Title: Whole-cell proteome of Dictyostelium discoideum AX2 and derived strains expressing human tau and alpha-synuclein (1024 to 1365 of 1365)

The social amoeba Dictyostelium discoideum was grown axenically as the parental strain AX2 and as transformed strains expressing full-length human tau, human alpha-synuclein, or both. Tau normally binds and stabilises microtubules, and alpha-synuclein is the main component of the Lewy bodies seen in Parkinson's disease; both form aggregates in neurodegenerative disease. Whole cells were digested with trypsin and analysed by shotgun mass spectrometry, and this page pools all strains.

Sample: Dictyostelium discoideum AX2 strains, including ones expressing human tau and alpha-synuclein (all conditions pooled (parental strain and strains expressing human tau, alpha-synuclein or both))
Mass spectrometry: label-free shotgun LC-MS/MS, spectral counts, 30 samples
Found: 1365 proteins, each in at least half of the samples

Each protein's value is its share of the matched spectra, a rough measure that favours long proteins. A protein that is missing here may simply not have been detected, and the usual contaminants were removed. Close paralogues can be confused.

Gene name,Accession,Protein name,Share (ppm)
DDB0219348,Q54IW4,Uncharacterized protein,130
hspL,Q55GH8,Small heat shock protein hspL,130
DDB0205475,Q54Y17,Letm1 RBD domain-containing protein,130
tat,Q54K95,Tyrosine aminotransferase,130
udpA,Q54PM8,Uridine phosphorylase,130
pefB,Q95YL4,Penta-EF hand domain-containing protein 2,130
DDB0187393,Q54KL2,NAD-dependent epimerase/dehydratase family protein,130
DDB0218308,Q54TY9,Glucokinase,130
pycr1,Q54IL7,Pyrroline-5-carboxylate reductase 1,130
DDB0190188,Q55E92,Short-chain dehydrogenase/reductase family protein,130
ndufa6,Q54F42,NADH dehydrogenase [ubiquinone] 1 alpha subcomplex subunit 6,130
DDB0189883,Q55F70,Uncharacterized protein,130
DDB_G0295739,C7G071,Aminoglycoside phosphotransferase domain-containing protein,130
cbpL,Q6DN52,Calcium-binding protein L,130
ssr2,Q54VI6,Translocon-associated protein subunit beta,130
DDB_G0281291,Q54U38,NAD(P)-binding domain-containing protein,130
DDB_G0270690,Q55CS1,UspA domain-containing protein,130
guk1,Q54XF2,Guanylate kinase,130
DDB0216422,Q8T2H8,SAP DNA-binding domain-containing protein,130
Dd-gdcA,Q8STF9,Dd-gdcA protein,130
DDB0168737,Q75JW6,Zinc-containing alcohol dehydrogenase,130
DDB_G0284307,C7G028,Mo25-like family protein,130
myoB,P34092,Myosin IB heavy chain,130
pho2a,Q9XZE5,Serine/threonine-protein phosphatase 2A catalytic subunit A,130
DDB0230112,Q54BK9,dCTP deaminase,130
DDB0202821,Q55BC4,Ubiquitin carboxyl-terminal hydrolase,130
DDB0204558,Q54TQ9,Asl1-like glycosyl hydrolase catalytic domain-containing protein,130
DDB0215329,Q54XB6,Autophagy-related protein 27,130
H3b,Q55BN9,Histone H3.3 type b,130
DDB_G0282683,Q54S39,Cytochrome b5 domain-containing protein,130
DDB0185376,Q54RI2,Uncharacterized protein,120
DDB0188965,Q54FV6,LIM-type zinc finger-containing protein,120
DDB_G0283843,Q54QG4,Uncharacterized protein DDB_G0283843,120
DDB0183990,Q54ED0,Niemann-Pick C1 N-terminal domain-containing protein,120
atox1,Q54PZ2,Copper transport protein ATOX1 homolog,120
DidioMp21,Q23885,Uncharacterized mitochondrial protein 21,120
DDB0186311,Q54NT1,Uncharacterized protein,120
DDB0191041,Q55BP9,Mitofilin,120
DDB0219556,Q54G61,GCN5-related N-acetyltransferase,120
empA,Q769F9,Transmembrane emp24 domain-containing protein A,120
DDB_G0293492,Q54BQ8,Probable GH family 25 lysozyme 4,120
lzic,Q54ID4,Protein LZIC,120
DDB_G0293034,Q54CD7,Uncharacterized protein,120
DDB_G0267768,Q55G91,MYG1 protein,120
DDB_G0270324,Q55BX3,NDRG-like protein,120
DDB0218007,Q54ZC6,Glucose-6-phosphate 1-epimerase,120
eif2b3,Q54FQ8,Translation initiation factor eIF2B subunit gamma,120
DDB0186806,Q54MA4,Glycosyl hydrolase family 13 catalytic domain-containing protein,120
pgmB,Q54UQ2,Probable phosphoglucomutase-2,120
ndufa5,Q559Z4,Probable NADH dehydrogenase [ubiquinone] 1 alpha subcomplex subunit 5,120
DDB_G0294589,Q1ZXE5,Short-chain dehydrogenase/reductase family protein,120
DDB0219879,Q54BJ7,Uncharacterized protein,120
DDB0185982,Q54PQ6,Nucleolar complex protein 2 homolog,120
DD8-14,Q58A41,AAA ATPase domain-containing protein,120
helC,Q54TF8,ATP-dependent RNA helicase ddx19,120
arpin,Q54F87,Arpin,120
pkbA,P54644,RAC family serine/threonine-protein kinase homolog,120
DDB0204262,Q54TB6,Cobalamin adenosyltransferase-like domain-containing protein,120
DDB_G0283309,Q54R90,Methylthioribose-1-phosphate isomerase,120
DDB0168852,Q7KWU6,Uncharacterized protein,120
eif4e,Q55FE0,Eukaryotic translation initiation factor 4E,120
nsfA,Q75JI3,Vesicle-fusing ATPase,120
psmE3,Q967U1,Proteasome activator 28,110
DDB0185956,Q54PT7,Saposin B domain-containing protein,110
DDB0189589,Q55G30,Beta-lactamase-type transpeptidase fold containing protein,110
DDB0169117,Q86K57,NADH-ubiquinone oxidoreductase 23 kDa subunit,110
rabG1/rabG2,Q54E92,Ras-related protein RabG1,110
ada,Q54KF3,Probable adenosine deaminase,110
DDB_G0274549,Q8MP23,Uncharacterized protein,110
DDB_G0278063,Q54YV4,"Lon protease homolog, mitochondrial 1",110
hspG6,Q8MMN1,Small heat shock protein hspG6,110
enoph1,Q55FM6,Enolase-phosphatase E1,110
DDB_G0292528,C7G074,Pirin family protein,110
DDB0186704,Q54MN4,Uncharacterized protein,110
mcfG,Q54BM3,Mitochondrial substrate carrier family protein G,110
psmD10,Q54HW1,26S proteasome non-ATPase regulatory subunit 10,110
DDB0169400,Q86KR5,Uncharacterized protein,110
rpl22a,Q54GK6,Large ribosomal subunit protein eL22B,110
DDB_G0278111,Q54YS0,DNA-binding protein DDB_G0278111,110
act24,Q54HF1,Putative actin-24,110
itpa,Q54LQ6,Inosine triphosphate pyrophosphatase,110
DDB0204639,Q54TI0,Kinase,110
spoT,Q54KN3,"Guanosine-3',5'-bis(Diphosphate) 3'-diphosphatase",110
DDB_G0294611,B0G167,Uncharacterized protein,110
DDB_G0284881,Q54P12,F-actin binding domain-containing protein,110
mrt4,Q86HD3,Ribosome assembly factor mrt4,110
rcaA,Q75JS8,"Peptidase M41, FtsH domain-containing protein",110
DDB_G0293424,Q54BU1,Uncharacterized protein,110
DDB0201681,Q55EC2,Uncharacterized protein,100
pakC,Q55GV3,Serine/threonine-protein kinase pakC,100
racH,Q9GPR7,Rho-related protein racH,100
DDB0191014,Q55BS7,Translin,100
DDB_G0293552,Q54BM8,UPF0652 protein,100
snrpD3,Q86L45,Small nuclear ribonucleoprotein Sm D3,100
patB,P54679,Probable plasma membrane ATPase,100
DDB_G0272152,Q75JT7,MICOS complex subunit,100
gloA,Q54EY7,Lactoylglutathione lyase,100
DDB0217656,Q553T4,ubiquitinyl hydrolase 1,100
mfeB,Q54XZ0,Probable enoyl-CoA hydratase 2,100
cafA,P54670,Calfumirin-1,100
DDB_G0281815,Q54TH4,Golgi to ER traffic protein 4 homolog,100
DDB0184469,Q54D03,3-oxoacyl-[acyl-carrier-protein] reductase,100
redA,Q54B10,NADPH oxidoreductase A,100
DDB0167441,Q869X1,Tetratricopeptide-like helical domain-containing protein,99
DDB_G0269890,Q55CV0,NAD(P)H-hydrate epimerase,99
polr1a,Q86H36,DNA-directed RNA polymerase I subunit rpa1,99
DDB0188987,Q54FT2,SnoaL-like domain-containing protein,99
rps29,Q76P36,Small ribosomal subunit protein uS14,97
nsfl1c,Q54BQ5,NSFL1 cofactor p47 homolog,96
rab11C,Q550H6,Ras-related protein Rab-11C,96
sec24,Q54U61,Protein transport protein SEC24,96
pdhX,Q86AD5,"Pyruvate dehydrogenase complex subunit homolog DDB_G0271564, mitochondrial",96
DDB_0206311,Q54W90,Protein SEY1 homolog,96
DDB0190384,Q55DN6,Acetyl-CoA C-acyltransferase,96
DDB_G0286541,Q54LM9,Mitochondrial import inner membrane translocase subunit Tim23,95
sptB,Q54EX5,Serine palmitoyltransferase 2,94
apm1,Q54HS9,AP-1 complex subunit mu,94
DDB0187117,Q54LB6,Gamma-glutamylcyclotransferase,93
SUMO,Q8N0B4,Small ubiquitin-like protein,93
eif2b5,Q54RF3,Translation initiation factor eIF2B subunit epsilon,93
DDB0186514,Q54N71,Amidohydrolase-related domain-containing protein,92
abiA,Q55FT9,Abl interactor homolog,92
cf60,Q54PR9,Counting factor 60,92
DDB0231137,Q54KM5,BAR domain-containing protein,91
cyb5A,Q75JN6,Cytochrome b5 A,91
DDB0190808,Q55CD5,AMP-dependent synthetase/ligase domain-containing protein,91
DDB_G0282429,Q54SJ5,Probable myosin light chain kinase DDB_G0282429,90
DDB0187034,Q54LK1,Glutamine--fructose-6-phosphate aminotransferase [isomerizing],90
DDB0218666,Q54NS5,Rhodanese domain-containing protein,89
csn8,Q75K24,COP9 signalosome complex subunit 8,89
gnrA,O96923,Gelsolin-related protein of 125 kDa,89
gacO,Q55GP8,Rho GTPase-activating protein gacO,89
serC,Q55CQ6,Probable phosphoserine aminotransferase,88
abcB2,Q54BT3,ABC transporter B family member 2,88
DDB0190683,Q55CR5,Regulator of chromosome condensation domain-containing protein,88
DDB0183816,Q54EV3,AAA ATPase domain-containing protein,87
racD,P34150,Rho-related protein racD,87
DDB0167338,Q869L9,tRNA-binding domain-containing protein,86
csbB,P16643,Glycoprotein 24B,85
DDB0190183,Q55E97,C2 calcium/lipid-binding region-containing protein,85
commd10,Q554G3,COMM domain-containing protein 10,85
pmmB,Q86B09,Phosphomannomutase 2,84
drg2,Q54WT4,Developmentally-regulated GTP-binding protein 2 homolog,84
DDB_G0273411,Q557H6,Translation elongation factor KOW-like domain-containing protein,84
hspG1,Q86I25,Small heat shock protein hspG1,84
pyd2,Q55DL0,Dihydropyrimidinase,84
pitC,Q55CU8,Phosphatidylinositol transfer protein 3,83
DDB0187809,Q54JB8,PX domain-containing protein,83
rab2B,Q559X6,Ras-related protein Rab-2B,83
vps16,Q55C58,Vacuolar protein sorting-associated protein 16 homolog,83
DDB0186078,Q54PG3,tRNA (guanine(26)-N(2))-dimethyltransferase,83
iunH,Q7KWM9,Probable ribonucleoside hydrolase,83
bpnt1,Q869K3,"3'(2'),5'-bisphosphate nucleotidase 1",82
udkA,Q55EL3,Uridine-cytidine kinase A,82
cytB,Q37311,Cytochrome b,82
DDB0218606,Q54PL9,Uncharacterized protein,80
DDB_G0281707,P0C7W5,Uncharacterized protein DDB_G0281707,80
DDB0204740,Q54UV0,Uncharacterized protein,79
amdhd1,Q55CY3,Probable imidazolonepropionase,79
eif3G,Q54WM4,Eukaryotic translation initiation factor 3 subunit G,78
DDB0169499,Q75JI5,Uncharacterized protein,78
DDB_G0272913,Q559E5,Threonyl/alanyl tRNA synthetase SAD domain-containing protein,77
DDB0168714,Q86IL9,VWFA domain-containing protein,77
PSD2,Q54SN5,Phosphatidylserine decarboxylase proenzyme 2,76
DDB0187604,Q54JY1,"3-hydroxyisobutyryl-CoA hydrolase, mitochondrial",76
DDB_G0275027,Q86I71,RRM domain-containing protein,76
DDB0202179,Q55FY1,PH domain-containing protein,75
alxA,Q8T7K0,ALG-2 interacting protein X,75
DDB0191757,Q54CB8,RNA helicase,74
manG,Q54K67,Alpha-mannosidase G,74
DDB_G0286231,Q54M34,FYVE-type domain-containing protein,74
plbE,Q54ZI6,Phospholipase B-like protein E,74
DDB0217722,Q552S3,beta-mannosidase,73
DDB0188399,Q54HK5,VWFA domain-containing protein,73
mlcD,Q7Z2B8,Myosin-ID light chain,73
DDB0188159,Q54IA6,SH3 domain-containing protein,73
DDB_G0279539,B0G128,RNA-binding region RNP-1 domain-containing protein,73
DDB0218901,Q54KR6,Prenylcysteine lyase domain-containing protein,72
fdfT,Q54DR1,Squalene synthase,72
ppp4r2,Q86IL5,Serine/threonine-protein phosphatase 4 regulatory subunit 2,72
DDB0191671,Q54CK4,30S ribosomal protein S9,72
DDB_G0275847,Q553E8,"RNA transcription, translation and transport factor protein",72
DDB_G0285291,Q54NF3,Uncharacterized protein DDB_G0285291,72
abnB,Q55DU1,Actobindin-B/C,71
DDB0205381,Q54YA6,Peptidase S49 domain-containing protein,71
DDB0204271,Q54TA6,Tubulin alpha chain,70
commd2,Q54P14,COMM domain-containing protein 2,70
hspG5,Q8MPA7,Small heat shock protein hspG5,70
srp72,Q54EP7,Signal recognition particle subunit SRP72,70
DDB0204675,Q54TE6,Phosphoglucosamine mutase,69
DDB0189295,Q54F09,Uncharacterized protein,69
gghA,Q54LN4,Gamma-glutamyl hydrolase A,69
DDB0216762,Q55BX9,HEAT repeat domain-containing protein,69
DDB0189200,Q54F95,Band 7 domain-containing protein,68
paxB,Q8MML5,Paxillin-B,68
DDB0189497,Q55GC4,Uncharacterized protein,68
abcF4,Q8T6B4,ABC transporter F family member 4,67
omt4,Q86I40,O-methyltransferase 4,67
DDB_G0291912,Q54DY7,Serine carboxypeptidase S10 family member 1,66
cyp508A4,Q1ZXF5,Probable cytochrome P450 508A4,66
DDB0187989,Q54IS5,Pumilio RNA-binding region-containing protein,65
gafA,Q8MTJ7,GAF domain-containing protein A,65
hspK,Q86H60,Small heat shock protein hspK,65
hspG8,Q550E9,Small heat shock protein hspG8,65
lmcA,Q54V27,Uncharacterized protein,64
ubcC,O76542,Ubiquitin-conjugating enzyme E2,64
nadsyn1,Q54ML1,Glutamine-dependent NAD(+) synthetase,64
DDB0168392,Q86AE2,"Pyridine nucleotide-disulphide oxidoreductase, NAD-binding region domain-containing protein",63
DDB0185382,Q54RH6,protein-serine/threonine phosphatase,63
empD,Q769F6,Emp24/gp25L/p24 family protein,63
DDB_G0286669,Q54LF1,Acyl-coenzyme A oxidase,62
DDB0183870,Q54EQ2,Uncharacterized protein,62
dcd2A,Q54BK2,Neutral ceramidase A,62
DDB0217949,Q54ZW2,Manganese/iron superoxide dismutase C-terminal domain-containing protein,62
argJ,Q54DY1,"Arginine biosynthesis bifunctional protein ArgJ, mitochondrial",62
cox17,Q54ID0,Cytochrome c oxidase copper chaperone,61
ube2n,Q86K32,Probable ubiquitin-conjugating enzyme E2 N,61
prpf8,Q8T295,Pre-mRNA-processing-splicing factor 8 homolog,61
DDB0192014,Q54BL4,Uncharacterized protein,60
DDB_G0288141,Q54JD0,Uncharacterized protein DDB_G0288141,60
sapA,Q54Q68,Saposin A,60
DDB0217676,Q86H83,Large ribosomal subunit protein mL49,59
DDB0167902,Q86IX4,Nuclear pore protein,59
DDB0217973,Q54ZP3,Senescence marker protein-30 family protein,58
DDB_G0290139,Q54GI7,Peptidase S28 family protein,58
cas1,Q55D85,Cycloartenol synthase,58
DDB_G0277951,Q54Z24,PITH domain-containing protein 1,58
ap1g1,Q8I8U2,AP-1 complex subunit gamma,57
dlcC,Q54MM6,Dynein light chain roadblock,57
cxgE,P20609,Cytochrome c oxidase subunit 7e,57
sodE,Q54G70,Superoxide dismutase [Cu-Zn] 5,57
ddi1,Q54JB0,Protein DDI1 homolog,57
DDB_G0295725,C7G007,Uncharacterized protein,56
ahsa,Q55DB6,Activator of 90 kDa heat shock protein ATPase homolog,56
DDB0188462,Q54HE3,Replication protein A subunit,56
rasS,P32254,Ras-like protein rasS,56
xpo6,Q54CB2,Exportin-6,55
lsm1,Q54W83,Probable U6 snRNA-associated Sm-like protein LSm1,55
DDB0167610,Q86KA1,Uncharacterized protein,54
DDB0185703,Q54QI3,FYVE-type domain-containing protein,54
DDB_G0272130,Q86JE1,Recoverin family protein DDB_G0272130,54
DDB0184303,Q54DG5,SCP domain-containing protein,54
DDB0184122,Q54DZ8,Uncharacterized protein,54
tkrA,Q54DP1,Probable 2-ketogluconate reductase,53
rpl23a,Q54BQ3,Large ribosomal subunit protein uL23,53
rps20,Q54Y41,Small ribosomal subunit protein uS10,53
DDB0230210,Q86AP7,Threonine ammonia-lyase,53
DDB0217858,Q550W4,BTB domain-containing protein,53
cpnB-1,Q86K21,Copine-B,52
jcdg,Q54K96,Bifunctional lysine-specific demethylase and histidyl-hydroxylase NO66,52
DDB0204670,Q54TF2,F-box domain-containing protein,52
DDB0192021,Q54BK7,Squalene monooxygenase,52
gskA,P51136,Glycogen synthase kinase-3,52
hmgB,P34136,3-hydroxy-3-methylglutaryl-coenzyme A reductase 2,51
ap3d1,Q54WN0,AP-3 complex subunit delta,51
DDB0217818,Q551I8,Elongator complex protein 5,50
DDB0168367,Q8MP58,"Presequence protease, mitochondrial",50
recA,Q75JL2,Mitochondrial DNA repair protein recA homolog,50
DDB_G0287875,Q1ZXE2,PH domain-containing protein DDB_G0287875,50
DDB0217820,Q551I4,Uncharacterized protein,49
polr2b,Q54J75,DNA-directed RNA polymerase II subunit rpb2,49
DDB_G0267850,Q55G29,Ribosomal protein L1 family protein,49
DDB0217695,Q553B4,Uncharacterized protein,49
DDB0206002,Q54WD8,Carboxylic ester hydrolase,49
DDB_G0281243,Q54U70,DNA/RNA-binding protein Alba-like domain-containing protein,48
DDB0186637,Q54MU8,Protein phosphatase 2C-related protein,47
DDB0231479,Q54QC5,Aldehyde dehydrogenase,47
DDB0205522,Q54XX2,Membrane bound O-acyl transferase family protein,47
DDB0187985,Q54IS9,Nucleoporin 210,47
DDB0216404,Q54YL9,Myb domain-containing protein,47
DDB0189174,Q54FC2,DNA2/NAM7 helicase helicase domain-containing protein,47
fszA,Q54Z54,Mitochondrial division protein fszA,47
DDB0218778,Q54MF0,Leucine-rich repeat-containing protein,46
fcsB,Q1ZXQ4,Fatty acyl-CoA synthetase B,46
DDB0205845,Q54WL9,PUM-HD domain-containing protein,46
DDB0189538,Q55G82,Uncharacterized protein,46
udkC,Q54R62,Uridine-cytidine kinase C,46
DDB_G0292024,Q54DU9,Probable protein tyrosine phosphatase type IVA A,45
acsA,Q54Z60,Acetyl-coenzyme A synthetase,45
spkA-1,Q86AT8,Stress-activated protein kinase alpha,45
DDB0186336,Q54NQ7,Rhamnolipids biosynthesis 3-oxoacyl-[acyl-carrier-protein] reductase,45
phyhd1,Q54XH6,Phytanoyl-CoA dioxygenase domain-containing protein 1 homolog,44
DDB0187774,Q54JF5,DUF4286 family protein,43
cnrP,Q54WY2,Putative countin receptor Cnr17,43
DDB_G0292016,Q54DV3,von Willebrand factor A domain-containing protein DDB_G0292016,43
vamp7A,Q54NW7,Vesicle-associated membrane protein 7A,43
DDB0186510,Q54N75,Tyrosine specific protein phosphatases domain-containing protein,42
DDB_G0287517,Q54K93,Putative uncharacterized protein DDB_G0287517,41
DDB0189322,Q55GV8,AAA+ ATPase domain-containing protein,41
DDB_G0293920,Q54B43,Leucine-rich repeat-containing protein,41
pitA,Q9NCL8,Phosphatidylinositol transfer protein 1,41
DDB0190800,Q55CE4,Uncharacterized protein,40
cinC,Q54JV1,Elongation factor 2,40
repE,B0M0P5,DNA damage-binding protein 1,40
cdk5,P34117,Cyclin-dependent kinase 5 homolog,40
DDB_G0285969,Q54MG7,Protein DJ-1 homolog,39
DDB0202970,Q551D4,Uncharacterized protein,39
calB,O00897,Calmodulin-like protein,39
ubxd7,Q55BU7,UBX domain-containing protein 7 homolog,38
DDB0186471,Q54NB4,RNA-binding region RNP-1 domain-containing protein,38
DDB0184335,Q54DD1,FAD-binding domain-containing protein,38
atg7,Q86CR9,Ubiquitin-like modifier-activating enzyme atg7,38
DDB0167972,Q556I6,Transglutaminase-like domain-containing protein,37
DDB0216612,Q55F29,Hemerythrin-like domain-containing protein,37
osbG,Q54RM1,Oxysterol-binding protein 7,37
sgkC,Q75JX1,Sphingosine kinase related protein,36
DDB0191978,Q54BQ2,Poly A polymerase head domain-containing protein,36
DDB0167328,Q8SSP5,Arf GTPase activating protein,35
DDB_G0281589,Q54TS3,COBW domain-containing protein,35
DDB_G0270752,Q55C71,Cytochrome b5 domain-containing protein,34
gshB,Q54E83,Glutathione synthetase,34
act22,Q553U6,Putative actin-22,34
DDB0206334,Q54W55,B box-type domain-containing protein,34
nhp6,Q55C24,Non-histone chromosomal protein 6 homolog,33
ubc9,Q9NGP4,Sumo-conjugating enzyme ubc9,33
dlcB,Q86A88,"Dynein light chain, cytoplasmic",33
DDB0217691,Q553C7,Leucine-rich repeat-containing protein,33
DDB0188003,Q54IR0,Uncharacterized protein,33
kynu,Q54Q04,Kynureninase,33
brk1,Q54X65,Protein BRICK1,33
abcF1,Q8T6B8,Non-transporter ABC protein AbcF1,32
cak1-1,Q556Y4,Casein kinase I,32
grxA,Q54GP8,Glutaredoxin,32
29C,29C_DICDI,Protein 29C,32
gltA,Q86AV6,Citrate synthase,32
DDB0167842,Q86J14,C2 domain-containing protein,32
dhx15,Q54NJ4,Putative ATP-dependent RNA helicase DHX15,30
DDB0216745,Q55CC7,Uncharacterized protein,30
polr1e,Q54FE8,DNA-directed RNA polymerase I subunit rpa49,30
adi1,Q54ER6,Acireductone dioxygenase,30
sgmA,Q55C09,Sphingomyelin phosphodiesterase A,30
DDB0191804,Q54C68,Uncharacterized protein,29
DDB0188759,Q54GG6,Uncharacterized protein,29
redB,Q55CT1,NADPH--cytochrome P450 reductase,29
dync1li1,Q54CI8,Cytoplasmic dynein 1 light intermediate chain 1,28
DDB_G0268478,Q55GU3,Probable mitochondrial pyruvate carrier 2,28
adprt1B,Q54X55,Poly [ADP-ribose] polymerase,27
srp9,Q55GL2,Signal recognition particle 9 kDa protein,27
fkbp3,Q54N80,FK506-binding protein 3,27
DDB0185983,Q54PQ5,t-SNARE coiled-coil homology domain-containing protein,27
eb1,Q8WQ86,Microtubule-associated protein RP/EB family member 1,27
DDB0185806,Q54Q82,Uncharacterized protein,27